## Drosophila melanogaster Protein Notchless (Nle)

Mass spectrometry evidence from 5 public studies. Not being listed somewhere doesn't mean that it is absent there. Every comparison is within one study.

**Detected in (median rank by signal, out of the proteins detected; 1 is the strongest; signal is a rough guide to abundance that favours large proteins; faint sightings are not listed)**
• whole body [rank 1500 of 3100 (1 study)]
• S2R+ cells [rank 2100 of 4200 (1 study)]

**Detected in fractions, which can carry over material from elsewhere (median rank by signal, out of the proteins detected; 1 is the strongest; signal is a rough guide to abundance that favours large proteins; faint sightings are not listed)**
• ovarian somatic cells, chromatin [rank 200 of 690 (1 study)]
• L2-4 cells, chromatin [rank 820 of 3400 (1 study)]
• L2-4 cells, soluble nuclear extract [rank 870 of 3800 (1 study)]

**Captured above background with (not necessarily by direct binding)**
• anti-FLAG pull-downs from Drosophila melanogaster ovaries | H2A.Z-FlagHA pull-down vs control pull-down | quantified only in H2A.Z bait (n=3)